**PSAN (Photosystem I reaction center subunit N, chloroplastic), Chlamydomonas reinhardtii [Q9AXJ2]**

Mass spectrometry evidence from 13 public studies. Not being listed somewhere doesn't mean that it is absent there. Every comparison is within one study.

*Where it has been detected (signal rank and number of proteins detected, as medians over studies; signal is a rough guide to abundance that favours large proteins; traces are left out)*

cultured cells — rank 220 of 1900 (10 studies, middle half 52 to 510)

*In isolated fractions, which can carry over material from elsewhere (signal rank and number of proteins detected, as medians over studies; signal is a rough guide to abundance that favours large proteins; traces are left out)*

cultured cells, thylakoids — rank 50 of 2200 (1 study)
cultured cells, thylakoid membranes — rank 85 of 1300 (1 study)
thylakoids, BN-PAGE gel region — rank 140 of 820 (1 study)
cultured cells, membranes — rank 510 of 1800 (1 study)

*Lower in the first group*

high light for 24 h vs normal light — Chlamydomonas reinhardtii cells grown photoautotrophically in TP medium (strains CC-124, CC-125 and CC-4375 IFT46::YFP) — 1.8× (n=12)

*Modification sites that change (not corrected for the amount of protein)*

S78 phosphorylation (Cre02.g082500.t1.1): high light for 24 h vs normal light — Chlamydomonas reinhardtii cells grown photoautotrophically in TP medium (strains CC-124, CC-125 and CC-4375 IFT46::YFP) — 7.1× lower (n=12)